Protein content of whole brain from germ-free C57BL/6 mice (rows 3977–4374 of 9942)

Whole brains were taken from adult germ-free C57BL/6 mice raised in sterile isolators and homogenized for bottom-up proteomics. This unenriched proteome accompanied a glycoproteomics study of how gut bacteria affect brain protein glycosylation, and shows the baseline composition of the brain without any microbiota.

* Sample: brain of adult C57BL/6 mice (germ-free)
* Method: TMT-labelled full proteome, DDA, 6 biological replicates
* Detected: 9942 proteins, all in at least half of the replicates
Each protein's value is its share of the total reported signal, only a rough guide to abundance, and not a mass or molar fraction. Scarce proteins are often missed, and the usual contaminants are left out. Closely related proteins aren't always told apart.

3977. Bag1	28 ppm
3978. Lpcat1	28 ppm
3979. Hspa13	28 ppm
3980. Tub	28 ppm
3981. Scfd2	28 ppm
3982. Frg1	28 ppm
3983. S1pr1	28 ppm
3984. Adarb1	28 ppm
3985. Scn1b	27 ppm
3986. Nell2	27 ppm
3987. Megf9	27 ppm
3988. Dtymk	27 ppm
3989. Cplx3	27 ppm
3990. Wdr17	27 ppm
3991. Plekhb1	27 ppm
3992. Dmac2l	27 ppm
3993. Smg8	27 ppm
3994. Cxadr	27 ppm
3995. Fgfr1op2	27 ppm
3996. Gyg1	27 ppm
3997. Txlna	27 ppm
3998. Rnf31	27 ppm
3999. Rab33b	27 ppm
4000. Abl1	27 ppm
4001. Nck2	27 ppm
4002. Stx16	27 ppm
4003. Rab11b	27 ppm
4004. Ghitm	27 ppm
4005. Rem2	27 ppm
4006. Ciao3	27 ppm
4007. Eloa	27 ppm
4008. Bhmt	27 ppm
4009. Nipsnap3b	27 ppm
4010. Kcnh1	27 ppm
4011. Lrrn1	27 ppm
4012. Mtmr3	27 ppm
4013. Stag1	27 ppm
4014. Sntb1	27 ppm
4015. Abca7	27 ppm
4016. Grsf1	27 ppm
4017. Cstf2	27 ppm
4018. Dapk3	27 ppm
4019. Tbc1d10a	27 ppm
4020. Slc27a2	27 ppm
4021. Eif2b4	27 ppm
4022. Tmem245	27 ppm
4023. Plin4	27 ppm
4024. Ankrd63	27 ppm
4025. Fchsd2	27 ppm
4026. 2310061I04Rik	27 ppm
4027. Chmp1b1	27 ppm
4028. Ston2	27 ppm
4029. Uprt	27 ppm
4030. Mal2	27 ppm
4031. Rhou	27 ppm
4032. Erap1	27 ppm
4033. Rab37	27 ppm
4034. Ulk3	27 ppm
4035. Ranbp9	27 ppm
4036. Tbc1d8b	27 ppm
4037. Spats2	27 ppm
4038. Pgrmc2	27 ppm
4039. Fer	27 ppm
4040. Bag2	27 ppm
4041. Ybx1	27 ppm
4042. Tmem121b	27 ppm
4043. Chd2	27 ppm
4044. Nt5c3b	27 ppm
4045. Cd63	27 ppm
4046. Nudt5	27 ppm
4047. Acap3	27 ppm
4048. Flnc	27 ppm
4049. Slc7a14	27 ppm
4050. Zranb2	27 ppm
4051. Cox7c	27 ppm
4052. Necab1	27 ppm
4053. Rgs9	27 ppm
4054. Hid1	27 ppm
4055. Osbp2	27 ppm
4056. Tmed9	27 ppm
4057. Atg12	27 ppm
4058. Fhip1b	26 ppm
4059. Ppp2r5c	26 ppm
4060. Klhl11	26 ppm
4061. Nutf2	26 ppm
4062. Cdk18	26 ppm
4063. Rhof	26 ppm
4064. Trp53i11	26 ppm
4065. Pcyox1l	26 ppm
4066. Dock5	26 ppm
4067. Adissp	26 ppm
4068. Abcc8	26 ppm
4069. Trim33	26 ppm
4070. Cstf3	26 ppm
4071. Sh3bp5l	26 ppm
4072. Chtop	26 ppm
4073. Dennd4a	26 ppm
4074. Ptk7	26 ppm
4075. Cnnm2	26 ppm
4076. Cutc	26 ppm
4077. Btf3	26 ppm
4078. Tmem126a	26 ppm
4079. Spen	26 ppm
4080. Patj	26 ppm
4081. Vkorc1l1	26 ppm
4082. Msh2	26 ppm
4083. Ttr	26 ppm
4084. Fam184a	26 ppm
4085. Gstt3	26 ppm
4086. Samhd1	26 ppm
4087. Drap1	26 ppm
4088. Bri3bp	26 ppm
4089. Tns2	26 ppm
4090. Arih2	26 ppm
4091. Gys1	26 ppm
4092. Mrps18a	26 ppm
4093. Fam98a	26 ppm
4094. Ccdc25	26 ppm
4095. Cntn3	26 ppm
4096. Mrpl38	26 ppm
4097. Pmvk	26 ppm
4098. Guf1	26 ppm
4099. Atg2a	26 ppm
4100. Gfer	26 ppm
4101. Serpinc1	26 ppm
4102. Kpna4	26 ppm
4103. Sh3pxd2b	26 ppm
4104. Psme4	26 ppm
4105. Cdc42ep1	26 ppm
4106. Tcp11l1	26 ppm
4107. Sdcbp	26 ppm
4108. Paxbp1	26 ppm
4109. Usp39	26 ppm
4110. Kif21b	26 ppm
4111. Arap1	26 ppm
4112. Edc3	26 ppm
4113. Arl3	26 ppm
4114. Nup88	26 ppm
4115. Sec11c	26 ppm
4116. Gpr37	26 ppm
4117. Tm9sf4	26 ppm
4118. Mrpl9	26 ppm
4119. Fam120b	26 ppm
4120. Cacnb3	26 ppm
4121. Rwdd1	26 ppm
4122. Sos2	26 ppm
4123. Pon2	26 ppm
4124. Tpp1	26 ppm
4125. Slc8a3	26 ppm
4126. Naca	26 ppm
4127. Inpp5b	26 ppm
4128. Pja2	26 ppm
4129. Galk1	26 ppm
4130. Cdc27	26 ppm
4131. Gpaa1	26 ppm
4132. Thoc3	26 ppm
4133. Fgf1	26 ppm
4134. Clip3	26 ppm
4135. Ttc9	26 ppm
4136. Ptgfrn	26 ppm
4137. Kcmf1	26 ppm
4138. Mrps27	26 ppm
4139. Alg11	26 ppm
4140. C2cd2	26 ppm
4141. Msto1	26 ppm
4142. Adhfe1	26 ppm
4143. Apc2	26 ppm
4144. Mocs3	26 ppm
4145. Snrpb2	26 ppm
4146. Txndc5	26 ppm
4147. Ift81	26 ppm
4148. Ca1	26 ppm
4149. Plekhg5	26 ppm
4150. Grk6	26 ppm
4151. Gfra2	26 ppm
4152. Cfh	25 ppm
4153. Atpaf2	25 ppm
4154. Ubxn7	25 ppm
4155. Snx16	25 ppm
4156. Rnps1	25 ppm
4157. Taco1	25 ppm
4158. Bckdk	25 ppm
4159. Tmcc1	25 ppm
4160. Akap1	25 ppm
4161. Bola3	25 ppm
4162. Diablo	25 ppm
4163. Stag2	25 ppm
4164. Nup188	25 ppm
4165. Tusc3	25 ppm
4166. Rap2a	25 ppm
4167. Lsm7	25 ppm
4168. Nop16	25 ppm
4169. Rp2	25 ppm
4170. Neto2	25 ppm
4171. Kcnh7	25 ppm
4172. Zpr1	25 ppm
4173. Rlbp1	25 ppm
4174. Psme3	25 ppm
4175. Prps2	25 ppm
4176. Commd3	25 ppm
4177. Fdx1	25 ppm
4178. Gtf2f2	25 ppm
4179. Cth	25 ppm
4180. Mindy1	25 ppm
4181. Dcun1d2	25 ppm
4182. Hars2	25 ppm
4183. Mtfp1	25 ppm
4184. Stum	25 ppm
4185. Cisd2	25 ppm
4186. Endog	25 ppm
4187. Dnal1	25 ppm
4188. Pcnx3	25 ppm
4189. Cacnb1	25 ppm
4190. Ep400	25 ppm
4191. Map3k10	25 ppm
4192. Serpina1d	25 ppm
4193. Tma7	25 ppm
4194. Pank2	25 ppm
4195. Slc16a7	25 ppm
4196. Sdf2l1	25 ppm
4197. Tdrd3	25 ppm
4198. Ythdf1	25 ppm
4199. Tigar	25 ppm
4200. Nfx1	25 ppm
4201. Nucb2	25 ppm
4202. Clcc1	25 ppm
4203. Tut7	25 ppm
4204. Rbck1	25 ppm
4205. Dnajc2	25 ppm
4206. Mtr	25 ppm
4207. Ngly1	25 ppm
4208. Pgm5	25 ppm
4209. Mrpl24	25 ppm
4210. Syt6	25 ppm
4211. Wdr45	25 ppm
4212. Sec23b	25 ppm
4213. Tcaf1	25 ppm
4214. Zc3hav1	25 ppm
4215. Ascc1	25 ppm
4216. Mydgf	25 ppm
4217. Mlst8	25 ppm
4218. Apod	25 ppm
4219. Trir	25 ppm
4220. Lsm14b	25 ppm
4221. Ndufa3	25 ppm
4222. Selenom	25 ppm
4223. Tcf4	25 ppm
4224. Mrps34	25 ppm
4225. Gabra2	25 ppm
4226. Caskin2	25 ppm
4227. Coq6	25 ppm
4228. Dennd1a	25 ppm
4229. Kcnab1	25 ppm
4230. Ptrh2	25 ppm
4231. Ssrp1	25 ppm
4232. Nenf	25 ppm
4233. Rdh13	25 ppm
4234. Npc2	25 ppm
4235. Aup1	25 ppm
4236. Znf365	25 ppm
4237. Mib2	25 ppm
4238. Stam2	25 ppm
4239. Fcho2	25 ppm
4240. Wdr77	25 ppm
4241. Mob2	25 ppm
4242. Hbb-b2	25 ppm
4243. Ncoa2	25 ppm
4244. Pbx1	25 ppm
4245. Rhot2	25 ppm
4246. A1bg	25 ppm
4247. Usp54	25 ppm
4248. Wasf2	25 ppm
4249. Snrpc	24 ppm
4250. Scaf8	24 ppm
4251. Tdrp	24 ppm
4252. Ubqln4	24 ppm
4253. Ssh2	24 ppm
4254. Banf1	24 ppm
4255. Csad	24 ppm
4256. Plgrkt	24 ppm
4257. Stmn4	24 ppm
4258. Kcnd3	24 ppm
4259. Tusc2	24 ppm
4260. Ndufaf3	24 ppm
4261. Ahdc1	24 ppm
4262. Ccdc43	24 ppm
4263. Serac1	24 ppm
4264. Cog4	24 ppm
4265. Rapgefl1	24 ppm
4266. Srsf6	24 ppm
4267. Kcna2	24 ppm
4268. Mrps7	24 ppm
4269. Ctc1	24 ppm
4270. Vrk1	24 ppm
4271. Mul1	24 ppm
4272. Pggt1b	24 ppm
4273. Maged2	24 ppm
4274. Cyp51a1	24 ppm
4275. Tmeff1	24 ppm
4276. Myl11	24 ppm
4277. Mrpl17	24 ppm
4278. Ca7	24 ppm
4279. Egln1	24 ppm
4280. Gsk3a	24 ppm
4281. Cd151	24 ppm
4282. Arhgap25	24 ppm
4283. Rad50	24 ppm
4284. Smarcal1	24 ppm
4285. Ubac2	24 ppm
4286. Thoc7	24 ppm
4287. Pcsk1	24 ppm
4288. Pdcd4	24 ppm
4289. Slc6a7	24 ppm
4290. Nup50	24 ppm
4291. Itih5	24 ppm
4292. Rad21	24 ppm
4293. Otud6b	24 ppm
4294. Zc3h4	24 ppm
4295. Xpo4	24 ppm
4296. Usp25	24 ppm
4297. Pde12	24 ppm
4298. Adgrl2	24 ppm
4299. Clcn6	24 ppm
4300. Srr	24 ppm
4301. Kank2	24 ppm
4302. Ncbp1	24 ppm
4303. Nhsl1	24 ppm
4304. Ahctf1	24 ppm
4305. Them4	24 ppm
4306. Nrp1	24 ppm
4307. Tbcel	24 ppm
4308. Cog5	24 ppm
4309. Senp7	24 ppm
4310. Ntng1	24 ppm
4311. Wdr5	24 ppm
4312. Prkcz	24 ppm
4313. Txndc17	24 ppm
4314. Snapin	24 ppm
4315. Ptprg	24 ppm
4316. Sytl2	24 ppm
4317. Gatb	24 ppm
4318. Ddx18	24 ppm
4319. Xkr4	24 ppm
4320. Nek1	24 ppm
4321. Dnajc16	24 ppm
4322. Heph	24 ppm
4323. Matn4	24 ppm
4324. Tenm3	24 ppm
4325. Smpd1	24 ppm
4326. Phip	24 ppm
4327. Os9	24 ppm
4328. Arhgef1	24 ppm
4329. Col12a1	24 ppm
4330. Tmem132a	24 ppm
4331. Sec11a	24 ppm
4332. Slc25a42	24 ppm
4333. Inpp5e	24 ppm
4334. Aass	24 ppm
4335. Trappc5	24 ppm
4336. Scly	24 ppm
4337. Bgn	24 ppm
4338. Tmed4	24 ppm
4339. Gspt2	24 ppm
4340. Cox14	23 ppm
4341. Grcc10	23 ppm
4342. Dhx16	23 ppm
4343. Ncstn	23 ppm
4344. Tinagl1	23 ppm
4345. Cachd1	23 ppm
4346. Rmdn1	23 ppm
4347. Nrp2	23 ppm
4348. Srprb	23 ppm
4349. Pex1	23 ppm
4350. Otud7a	23 ppm
4351. Angel2	23 ppm
4352. H3f4	23 ppm
4353. Atp11c	23 ppm
4354. Gtpbp4	23 ppm
4355. Rpl22l1	23 ppm
4356. Tle3	23 ppm
4357. Nt5m	23 ppm
4358. Anapc5	23 ppm
4359. Gabrb3	23 ppm
4360. Tomm40l	23 ppm
4361. Sec13	23 ppm
4362. Hsd17b8	23 ppm
4363. Oxsm	23 ppm
4364. Cfap418	23 ppm
4365. Akt2	23 ppm
4366. Srsf10	23 ppm
4367. Eipr1	23 ppm
4368. Serpinb1b	23 ppm
4369. Pi4kb	23 ppm
4370. Glrx5	23 ppm
4371. Ppm1l	23 ppm
4372. Lrch2	23 ppm
4373. Uckl1	23 ppm
4374. C1qc	23 ppm